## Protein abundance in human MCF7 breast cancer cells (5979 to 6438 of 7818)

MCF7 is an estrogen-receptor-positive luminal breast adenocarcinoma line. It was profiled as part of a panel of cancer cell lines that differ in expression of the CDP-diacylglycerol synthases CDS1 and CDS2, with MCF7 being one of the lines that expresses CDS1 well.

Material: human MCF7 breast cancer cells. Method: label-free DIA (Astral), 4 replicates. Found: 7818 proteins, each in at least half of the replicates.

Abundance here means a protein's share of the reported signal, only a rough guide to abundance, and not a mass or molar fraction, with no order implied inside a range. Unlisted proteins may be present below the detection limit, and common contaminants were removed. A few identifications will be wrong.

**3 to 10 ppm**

  ABHD13
  ACTR6
  ADAM15
  ADARB1
  ADCY9
  AFF1
  AGFG2
  AJUBA
  ALDH1A1
  ALKBH1
  ALKBH2
  ALKBH7
  AMOTL2
  ANAPC16
  ANKRD13A
  ANKRD27
  ANKRD54
  AP3M2
  AP5Z1
  ARL5B
  ARL6
  ARSD
  ASXL2
  ATAT1
  ATN1
  ATP11A
  ATP7A
  ATP8B1
  ATXN7
  B4GALT4
  BAK1
  BCORL1
  BDH2
  BEND3
  BICD1
  BLTP3B
  BORCS7
  BRMS1
  C15orf39
  C2orf76
  C5orf24
  CA8
  CAMK1
  CASZ1
  CBX2
  CCDC120
  CCM2
  CD46
  CDC25C
  CDCA2
  CDK17
  CDK5RAP2
  CDK8
  CDT1
  CENPI
  CENPL
  CEP78
  CEP97
  CHAC2
  CHAF1A
  CHCHD7
  CHEK1
  CHKB
  CHRAC1
  CIR1
  CMTM4
  COQ2
  COX18
  CREBZF
  CRELD1
  CRTC1
  CSNK1G1
  CTH
  CUEDC1
  CWF19L2
  CYP1B1
  DAG1
  DCUN1D3
  DCUN1D4
  DEF6
  DEGS2
  DENND6A
  DESI1
  DIAPH3
  DIP2A
  DIS3L
  DMXL1
  DOCK10
  DOCK9
  DPH6
  DTWD1
  DTX3
  DVL3
  E2F3
  E2F4
  EDRF1
  EHD3
  EIF2AK3
  ELF3
  ELP5
  EPC1
  EPG5
  EPHB3
  EPHX2
  ERCC1
  ERCC5
  ESS2
  EYA3
  FA2H
  FAM110C
  FAM111A
  FAM234B
  FAM8A1
  FASTK
  FASTKD1
  FBXL12
  FBXL15
  FBXO11
  FBXO30
  FBXO33
  FBXO9
  FEM1B
  FKBP10
  FKBPL
  FOS
  FOXRED2
  FRMD8
  FRS2
  GAB1
  GALM
  GALNT10
  GALNT4
  GARIN5B
  GATAD1
  GBP2
  GCFC2
  GCNT1
  GDPD1
  GID8
  GIGYF1
  GK/GK3
  GLIPR2
  GNA12
  GNB1L
  GNPTG
  GPAM
  GPRIN1
  GRIP1
  GTF2A1
  GTF3A
  GTSE1
  GZF1
  HDHD2
  HEATR3
  HERPUD2
  HEXIM2
  HIRA
  HLA-E
  HLA-G
  HMGXB4
  HOMER1
  HPS3
  ICE2
  ICMT
  ID1
  IFRD1
  IFRD2
  IFT140
  IFT80/TRIM59
  IGSF1
  IKBKB
  ING1
  INPP5B
  INTS15
  IRS2
  ITFG2
  ITPRIP
  KANSL3
  KBTBD4
  KCTD21
  KDM4A
  KDM5A
  KDM5C
  KIAA0930
  KIF19
  KIFAP3
  KIFC3
  KLHDC3
  KLHL22
  KLHL7
  KLHL9/KLHL13
  KMT5C
  KNL1
  KRTCAP3
  LARGE1
  LCOR
  LDB1
  LETMD1
  LIMK2
  LIPT2
  LPIN1
  LRIF1
  LRRC45
  LTBR
  MACC1
  MAN2B2
  MAP3K20
  MAP4K3
  MAPKAP1
  MARF1
  MCEE
  MEA1
  MED13
  MEST
  METTL15
  METTL17
  MFSD1
  MGA
  MICAL1
  MICAL3
  MIER1
  MIF4GD
  MKNK1
  MLX
  MMAA
  MMACHC
  MMADHC
  MNT
  MOSPD2
  MPP2
  MPZL1
  MSTO1
  MTF2
  MTHFR
  MYBL2
  MYO9A
  MZB1
  NADK
  NAGPA
  NARF
  NCBP2
  NCOA7
  NDUFAF5
  NECAB1
  NEK3
  NEK9
  NFIB
  NFKBIE
  NHEJ1
  NHS
  NHSL1
  NPRL3
  NSL1
  NSUN6
  NUBPL
  NUDT18
  NXN
  OGFRL1
  OMA1
  ORAI1
  ORC1
  OSBPL5
  PACS2
  PARP16
  PARVB
  PCMTD1
  PDSS1
  PDSS2
  PDZD8
  PEX1
  PGGT1B
  PGM2L1
  PGS1
  PHF1
  PHRF1
  PIAS1
  PIAS4
  PKP1
  PLAAT3
  PLCD1
  PLEKHM2
  PLEKHO2
  PLLP
  PLPP6
  PLSCR1
  PMS2
  PNISR
  POM121/POM121C
  POMGNT1
  POT1
  PRDM10
  PRDM2
  PRKCH
  PRNP
  PROM2
  PROSER1
  PRR12
  PSMC3IP
  PWWP2B
  PYGO2
  PYROXD2
  R3HDM1
  RAB30
  RAB39B
  RAB5IF
  RAD17
  RAD51AP1
  RAD54B
  RALGAPA2
  RAP1GAP2
  RASSF7
  RBBP8NL
  RBL1
  RBM15B
  RC3H1
  RC3H2
  RCCD1
  REPS2
  RGL2
  RHOBTB3
  RHOT1
  RNASEH1
  RNF10
  RNF126
  RNF138
  RNF169
  RNF31
  RNF41
  RTKN
  RUNX1
  RWDD2B
  SEC61A2
  SELENOF
  SEMA3C
  SEMA4C
  SERINC3
  SESN2
  SGK3
  SGSM3
  SHKBP1
  SIN3B
  SKA1
  SKP2
  SLC12A4
  SLC15A4
  SLC22A5
  SLC25A28
  SLC25A30
  SLC25A36
  SLC25A44
  SLC43A2
  SLC4A10
  SLC6A6
  SLMAP
  SMIM26
  SMPD2
  SMPDL3A
  SMURF2
  SNAPC1
  SNUPN
  SNX29
  SP2
  SPART
  SPATA33
  SPG11
  ST3GAL4
  ST7
  STIM2
  STK11
  SUFU
  SYNJ2
  SYTL5
  TAF3
  TAF5L
  TAF9B
  TANGO6
  TBCK
  TBL1X
  TCEA2
  TDRD3
  TEAD3
  TECPR2
  TFAP4
  TFF1
  TFPT
  THAP11
  TIMM8A
  TINF2
  TMEM102
  TMEM134
  TMEM168
  TMEM222
  TMEM64
  TNFAIP8
  TNK1
  TNK2
  TNRC6A
  TOB1
  TRAM1
  TRIM29
  TRIT1
  TRMT61B
  TRPM7
  TSEN2
  TSPAN31
  TTC13
  TTC17
  TTC39C
  TTF1
  TTPAL
  TUBGCP5
  TUSC1
  TVP23C/TVP23B
  TXNL4B
  TYW3
  TYW5
  UBE2J2
  UBTD2/UBTD1
  ULBP2/RAET1L/RAET1G
  UNC119
  UNC13B
  UQCC6
  USP19
  USP30
  UVRAG
  UXT
  VPS13D
  VPS37B
  VPS37C
  WDR24
  WDR35
  WDR4
  WDR7
  WDR76
  WDTC1
  WEE1
  WHR1
  XPR1
  XYLT2
  ZBTB21
  ZBTB33
  ZBTB4
  ZCCHC17
  ZCCHC3
  ZDHHC13
  ZDHHC5
  ZDHHC7
  ZER1
  ZFYVE1
  ZNF131
  ZNF281
  ZNF331
  ZNF407
  ZNF451
  ZNF48
  ZNF580
  ZNF581
  ZNF800
  ZNF93
  ZNHIT6